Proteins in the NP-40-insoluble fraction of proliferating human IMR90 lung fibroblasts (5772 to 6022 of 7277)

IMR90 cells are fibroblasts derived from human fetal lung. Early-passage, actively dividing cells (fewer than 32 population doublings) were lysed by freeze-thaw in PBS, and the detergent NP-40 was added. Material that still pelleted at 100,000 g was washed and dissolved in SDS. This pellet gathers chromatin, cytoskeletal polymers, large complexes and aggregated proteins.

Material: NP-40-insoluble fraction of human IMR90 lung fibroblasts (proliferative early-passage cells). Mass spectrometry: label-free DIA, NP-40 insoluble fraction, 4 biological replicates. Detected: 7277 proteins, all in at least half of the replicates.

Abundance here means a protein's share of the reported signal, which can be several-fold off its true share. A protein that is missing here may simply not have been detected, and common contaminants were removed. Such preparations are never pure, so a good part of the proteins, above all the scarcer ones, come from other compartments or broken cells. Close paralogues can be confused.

symbol	name	amount (ppm)	seen in
ODF2	Outer dense fiber protein 2	11	4/4
SBNO1	Protein strawberry notch homolog 1	11	4/4
RSPRY1	RING finger and SPRY domain-containing protein 1	11	4/4
IFI35	Interferon-induced 35 kDa protein	11	3/4
TINF2	TERF1-interacting nuclear factor 2	10	4/4
MOSPD3	Motile sperm domain-containing protein 3	10	4/4
RCBTB1	RCC1 and BTB domain-containing protein 1	10	4/4
SNX25	Sorting nexin 25	10	4/4
CYRIA	CYFIP-related Rac1 interactor A	10	4/4
IRS1	Insulin receptor substrate 1	10	4/4
PPIF	Peptidyl-prolyl cis-trans isomerase F, mitochondrial	10	4/4
RPUSD2	Pseudouridylate synthase RPUSD2	10	4/4
CELF2	CUGBP Elav-like family member 2	10	4/4
NUDT15	Nucleotide triphosphate diphosphatase NUDT15	10	4/4
MICU2	Calcium uptake protein 2, mitochondrial	10	4/4
HDDC2	5'-deoxynucleotidase HDDC2	10	3/4
NDN	Necdin	10	4/4
KLHL26	Kelch-like protein 26	10	4/4
C3orf38	Uncharacterized protein C3orf38	10	4/4
GNB1L	Guanine nucleotide-binding protein subunit beta-like protein 1	10	4/4
VPS54	Vacuolar protein sorting-associated protein 54	10	4/4
DYSF	Dysferlin	10	4/4
ITSN2	Intersectin-2	10	4/4
SLC8A1	Sodium/calcium exchanger 1	10	4/4
ATR	Serine/threonine-protein kinase ATR	10	4/4
JUN	Transcription factor Jun	10	4/4
ZFYVE26	Zinc finger FYVE domain-containing protein 26	10	4/4
RABEP2	Rab GTPase-binding effector protein 2	10	4/4
SUFU	Suppressor of fused homolog	10	4/4
ELMOD2	ELMO domain-containing protein 2	10	4/4
AHDC1	Transcription factor Gibbin	10	4/4
ASAP2	Arf-GAP with SH3 domain, ANK repeat and PH domain-containing protein 2	10	4/4
NCOA2	Nuclear receptor coactivator 2	10	3/4
KBTBD4	Kelch repeat and BTB domain-containing protein 4	10	3/4
PIGO	GPI ethanolamine phosphate transferase 3, catalytic subunit	10	4/4
SLC35E2B	Solute carrier family 35 member E2B	10	4/4
ASAH1	Acid ceramidase	10	4/4
USP25	Ubiquitin carboxyl-terminal hydrolase 25	10	4/4
DUSP5	Dual specificity protein phosphatase 5	10	3/4
KIT	Mast/stem cell growth factor receptor Kit	10	4/4
RUFY3	Protein RUFY3	10	4/4
HEATR6	HEAT repeat-containing protein 6	10	4/4
AGO3	Protein argonaute-3	10	4/4
TRIM2	Tripartite motif-containing protein 2	10	4/4
BFAR	Bifunctional apoptosis regulator	10	4/4
WDR81	WD repeat-containing protein 81	10	4/4
HERPUD2	Homocysteine-responsive endoplasmic reticulum-resident ubiquitin-like domain member 2 protein	10	2/4
PLEKHA6	Pleckstrin homology domain-containing family A member 6	10	4/4
MANF	Mesencephalic astrocyte-derived neurotrophic factor	10	4/4
NFXL1	NF-X1-type zinc finger protein NFXL1	10	4/4
SYT1	Synaptotagmin-1	10	4/4
TICAM1	TIR domain-containing adapter molecule 1	10	4/4
AKAP13	A-kinase anchor protein 13	10	4/4
HOOK2	Protein Hook homolog 2	10	4/4
TTK	Dual specificity protein kinase TTK	10	4/4
WBP1L	WW domain binding protein 1-like	10	4/4
GSDMD	Gasdermin D	10	4/4
NACAD	NAC-alpha domain-containing protein 1	10	4/4
DENND4A	C-myc promoter-binding protein	10	4/4
CAMK4	Calcium/calmodulin-dependent protein kinase type IV	9.9	4/4
PAN3	PAN2-PAN3 deadenylation complex subunit PAN3	9.9	4/4
NDUFAF7	Protein arginine methyltransferase NDUFAF7, mitochondrial	9.9	4/4
ZNF668	Zinc finger protein 668	9.9	4/4
RPGRIP1L	Protein fantom	9.9	3/4
ADCY3	Adenylate cyclase type 3	9.9	4/4
FNBP1L	Formin-binding protein 1-like	9.9	4/4
UBE2E3	Ubiquitin-conjugating enzyme E2 E3	9.9	4/4
SETDB1	Histone-lysine N-methyltransferase SETDB1	9.9	4/4
ANKRD11	Ankyrin repeat domain-containing protein 11	9.9	4/4
MFSD3	Major facilitator superfamily domain-containing protein 3	9.9	2/4
DNAJC25	DnaJ homolog subfamily C member 25	9.9	4/4
PARD3B	Partitioning defective 3 homolog B	9.9	4/4
ASPM	Abnormal spindle-like microcephaly-associated protein	9.9	4/4
SPEN	Msx2-interacting protein	9.9	4/4
NACC2	Nucleus accumbens-associated protein 2	9.8	4/4
GUK1	Guanylate kinase	9.8	4/4
RALGAPB	Ral GTPase-activating protein subunit beta	9.8	4/4
WDR83	WD repeat domain-containing protein 83	9.8	4/4
STK25	Serine/threonine-protein kinase 25	9.8	4/4
CEP104	Centrosomal protein of 104 kDa	9.8	4/4
RNASEL	2-5A-dependent ribonuclease	9.8	4/4
SPAG5	Sperm-associated antigen 5	9.8	4/4
MYT1L	Myelin transcription factor 1-like protein	9.8	2/4
HIC1	Hypermethylated in cancer 1 protein	9.8	4/4
SUV39H2	Histone-lysine N-methyltransferase SUV39H2	9.8	4/4
ATG13	Autophagy-related protein 13	9.8	4/4
ZSWIM9	Uncharacterized protein ZSWIM9	9.8	4/4
CHEK1	Serine/threonine-protein kinase Chk1	9.8	4/4
UBQLN1	Ubiquilin-1	9.8	4/4
TXNIP	Thioredoxin-interacting protein	9.8	4/4
SLC9A1	Sodium/hydrogen exchanger 1	9.8	4/4
NFRKB	Nuclear factor related to kappa-B-binding protein	9.7	4/4
RNASEH2B	Ribonuclease H2 subunit B	9.7	4/4
HAGH	Hydroxyacylglutathione hydrolase, mitochondrial	9.7	4/4
RBM41	RNA-binding protein 41	9.7	4/4
TYRO3	Tyrosine-protein kinase receptor TYRO3	9.7	4/4
LRRC1	Leucine-rich repeat-containing protein 1	9.7	4/4
PANK3	Pantothenate kinase 3	9.7	4/4
DTNA	Dystrobrevin alpha	9.7	4/4
RIDA	2-iminobutanoate/2-iminopropanoate deaminase	9.7	4/4
UBE2T	Ubiquitin-conjugating enzyme E2 T	9.7	4/4
TMLHE	Trimethyllysine dioxygenase, mitochondrial	9.7	4/4
LARP1B	La ribonucleoprotein 1B	9.6	4/4
HSPA6	Heat shock 70 kDa protein 6	9.6	4/4
RCOR3	REST corepressor 3	9.6	4/4
LDLRAD3	Low-density lipoprotein receptor class A domain-containing protein 3	9.6	2/4
KCTD21	BTB/POZ domain-containing protein KCTD21	9.6	4/4
BRCA1	Breast cancer type 1 susceptibility protein	9.6	3/4
SLC12A7	Solute carrier family 12 member 7	9.6	4/4
ALS2	Alsin	9.6	4/4
WAC	WW domain-containing adapter protein with coiled-coil	9.5	4/4
TRMT6	tRNA (adenine(58)-N(1))-methyltransferase non-catalytic subunit TRM6	9.5	4/4
CDK6	Cyclin-dependent kinase 6	9.5	4/4
MTRR	Methionine synthase reductase	9.5	4/4
CEP192	Centrosomal protein of 192 kDa	9.5	4/4
SSB	Lupus La protein	9.5	4/4
VBP1	Prefoldin subunit 3	9.5	4/4
TMEM168	Transmembrane protein 168	9.5	4/4
PLEKHH3	Pleckstrin homology domain-containing family H member 3	9.5	4/4
AKAP9	A-kinase anchor protein 9	9.5	4/4
POLI	DNA polymerase iota	9.5	4/4
ASB8	Ankyrin repeat and SOCS box protein 8	9.5	3/4
SENP2	Sentrin-specific protease 2	9.5	4/4
SENP8	Sentrin-specific protease 8	9.4	3/4
TTC3	E3 ubiquitin-protein ligase TTC3	9.4	4/4
TAOK3	Serine/threonine-protein kinase TAO3	9.4	4/4
RLIG1	RNA ligase 1	9.4	3/4
SETD3	Actin-histidine N-methyltransferase	9.4	4/4
TRMT13	tRNA:m(4)X modification enzyme TRM13 homolog	9.4	4/4
TRERF1	Transcriptional-regulating factor 1	9.4	4/4
ARFIP1	Arfaptin-1	9.4	4/4
MTM1	Myotubularin	9.4	4/4
MTFR1	Mitochondrial fission regulator 1	9.4	4/4
RNF26	E3 ubiquitin-protein ligase RNF26	9.4	4/4
AFTPH	Aftiphilin	9.4	4/4
PJA2	E3 ubiquitin-protein ligase Praja-2	9.4	4/4
INO80E	INO80 complex subunit E	9.4	3/4
HEBP2	Heme-binding protein 2	9.4	4/4
HUS1	Checkpoint protein HUS1	9.3	4/4
RNMT	mRNA cap guanine-N(7) methyltransferase	9.3	4/4
DUS1L	tRNA-dihydrouridine(16/17) synthase [NAD(P)(+)]-like	9.3	4/4
USP33	Ubiquitin carboxyl-terminal hydrolase 33	9.3	4/4
RNF217	E3 ubiquitin-protein ligase RNF217	9.3	4/4
GAS2L3	GAS2-like protein 3	9.3	4/4
PCDHGB7	Protocadherin gamma-B7	9.3	4/4
ZBTB2	Zinc finger and BTB domain-containing protein 2	9.3	4/4
SLC44A2	Choline transporter-like protein 2	9.3	4/4
NKTR	NK-tumor recognition protein	9.3	4/4
ATPAF1	ATP synthase mitochondrial F1 complex assembly factor 1	9.3	4/4
RELB	Transcription factor RelB	9.3	4/4
PHRF1	PHD and RING finger domain-containing protein 1	9.3	4/4
SKA1	SKA complex subunit 1	9.2	4/4
SLU7	Pre-mRNA-splicing factor SLU7	9.2	4/4
ITGB3	Integrin beta-3	9.2	4/4
RGL2	Ral guanine nucleotide dissociation stimulator-like 2	9.2	4/4
CASS4	Cas scaffolding protein family member 4	9.2	4/4
WNK4	Serine/threonine-protein kinase WNK4	9.2	4/4
STRIP1	Striatin-interacting protein 1	9.2	4/4
CWC27	Spliceosome-associated protein CWC27 homolog	9.2	4/4
RELT	Tumor necrosis factor receptor superfamily member 19L	9.2	4/4
FAM83D	Protein FAM83D	9.2	4/4
GTF2F2	General transcription factor IIF subunit 2	9.2	4/4
DYRK1B	Dual specificity tyrosine-phosphorylation-regulated kinase 1B	9.2	4/4
FBXL3	F-box/LRR-repeat protein 3	9.2	4/4
ARHGEF11	Rho guanine nucleotide exchange factor 11	9.2	4/4
TRPM7	Transient receptor potential cation channel subfamily M member 7	9.1	4/4
NFIC	Nuclear factor 1	9.1	4/4
TRMT11	tRNA (guanine(10)-N(2))-methyltransferase TRMT11	9.1	4/4
BANP	Protein BANP	9.1	4/4
SNAP47	Synaptosomal-associated protein 47	9.1	4/4
KIAA1549	UPF0606 protein KIAA1549	9.1	4/4
CSNK1D	Casein kinase I isoform delta	9.1	4/4
MTFMT	Methionyl-tRNA formyltransferase, mitochondrial	9.1	4/4
SCD5	Stearoyl-CoA desaturase 5	9.1	4/4
CBLB	E3 ubiquitin-protein ligase CBL-B	9.1	4/4
HSPA2	Heat shock-related 70 kDa protein 2	9.1	4/4
EML2	Echinoderm microtubule-associated protein-like 2	9.1	4/4
AP5M1	AP-5 complex subunit mu-1	9.1	4/4
GPRASP2	G-protein coupled receptor-associated sorting protein 2	9.1	4/4
PPWD1	Peptidylprolyl isomerase domain and WD repeat-containing protein 1	9	4/4
PFDN2	Prefoldin subunit 2	9	2/4
GPR155	Lysosomal cholesterol signaling protein	9	4/4
TMEM39A	Transmembrane protein 39A	9	4/4
PCDHGB4	Protocadherin gamma-B4	9	4/4
BRD2	Bromodomain-containing protein 2	9	4/4
KIAA0513	Uncharacterized protein KIAA0513	9	3/4
STXBP2	Syntaxin-binding protein 2	9	4/4
S1PR2	Sphingosine 1-phosphate receptor 2	9	4/4
SLC43A3	Equilibrative nucleobase transporter 1	9	2/4
DIP2A	Disco-interacting protein 2 homolog A	9	4/4
TP53	Cellular tumor antigen p53	8.9	4/4
UQCC2	Ubiquinol-cytochrome c reductase complex assembly factor 2	8.9	2/4
RAB11FIP1	Rab11 family-interacting protein 1	8.9	4/4
SEL1L3	Protein sel-1 homolog 3	8.9	4/4
SERPINA12	Serpin A12	8.9	3/4
TMEM161A	Transmembrane protein 161A	8.9	4/4
SH3PXD2A	SH3 and PX domain-containing protein 2A	8.9	4/4
ARHGAP42	Rho GTPase-activating protein 42	8.9	4/4
MTX3	Metaxin-3	8.9	4/4
INPP4B	Inositol polyphosphate 4-phosphatase type II	8.9	4/4
STX2	Syntaxin-2	8.9	4/4
PLCB4	1-phosphatidylinositol 4,5-bisphosphate phosphodiesterase beta-4	8.9	4/4
SNX13	Sorting nexin-13	8.9	4/4
TPX2	Targeting protein for Xklp2	8.9	4/4
KANSL3	KAT8 regulatory NSL complex subunit 3	8.9	4/4
CENPF	Centromere protein F	8.8	4/4
CDC37L1	Hsp90 co-chaperone Cdc37-like 1	8.8	3/4
LZTS2	Leucine zipper putative tumor suppressor 2	8.8	4/4
AKAP12	A-kinase anchor protein 12	8.8	4/4
MCEE	Methylmalonyl-CoA epimerase, mitochondrial	8.8	4/4
CYTH1	Cytohesin-1	8.8	4/4
PBX1	Pre-B-cell leukemia transcription factor 1	8.8	4/4
ZNF564	Zinc finger protein 564	8.8	3/4
FBXW9	F-box/WD repeat-containing protein 9	8.8	4/4
PRRC2B	Protein PRRC2B	8.8	4/4
BCAS3	BCAS3 microtubule associated cell migration factor	8.7	4/4
POMGNT1	Protein O-linked-mannose beta-1,2-N-acetylglucosaminyltransferase 1	8.7	4/4
ADPRS	ADP-ribosylhydrolase ARH3	8.7	4/4
C19orf25	UPF0449 protein C19orf25	8.7	4/4
TMEM35B	Transmembrane protein 35B	8.7	4/4
IFRD1	Interferon-related developmental regulator 1	8.7	4/4
TRIM13	E3 ubiquitin-protein ligase TRIM13	8.7	4/4
ZNF146	Zinc finger protein OZF	8.7	4/4
ARHGAP24	Rho GTPase-activating protein 24	8.7	4/4
CRTC2	CREB-regulated transcription coactivator 2	8.7	4/4
UFC1	Ubiquitin-fold modifier-conjugating enzyme 1	8.7	2/4
RRM2B	Ribonucleoside-diphosphate reductase subunit M2 B	8.7	4/4
PDK2	[Pyruvate dehydrogenase (acetyl-transferring)] kinase isozyme 2, mitochondrial	8.7	4/4
KCTD18	BTB/POZ domain-containing protein KCTD18	8.7	4/4
TIMP2	Metalloproteinase inhibitor 2	8.7	4/4
AK2	Adenylate kinase 2, mitochondrial	8.7	4/4
GLI2	Zinc finger protein GLI2	8.7	4/4
CCDC9	Coiled-coil domain containing 9	8.6	4/4
SYF2	Pre-mRNA-splicing factor SYF2	8.6	4/4
TBX3	T-box transcription factor TBX3	8.6	4/4
NETO2	Neuropilin and tolloid-like protein 2	8.6	4/4
NAA25	N-alpha-acetyltransferase 25, NatB auxiliary subunit	8.6	4/4
FADS1	Acyl-CoA (8-3)-desaturase	8.6	4/4
INTS12	Integrator complex subunit 12	8.6	4/4
PWWP3A	PWWP domain-containing DNA repair factor 3A	8.6	4/4
CNNM4	Metal transporter CNNM4	8.6	4/4
JMY	Junction-mediating and -regulatory protein	8.6	4/4
OPHN1	Oligophrenin-1	8.6	4/4
FGFR1	Fibroblast growth factor receptor 1	8.6	4/4
MKRN1	E3 ubiquitin-protein ligase makorin-1	8.5	4/4
ABCC3	ATP-binding cassette sub-family C member 3	8.5	4/4
C2orf49	Ashwin	8.5	4/4
ZNF644	Zinc finger protein 644	8.5	4/4
PIAS4	E3 SUMO-protein ligase PIAS4	8.5	4/4
ANAPC4	Anaphase-promoting complex subunit 4	8.5	4/4
ABCC5	ATP-binding cassette sub-family C member 5	8.5	4/4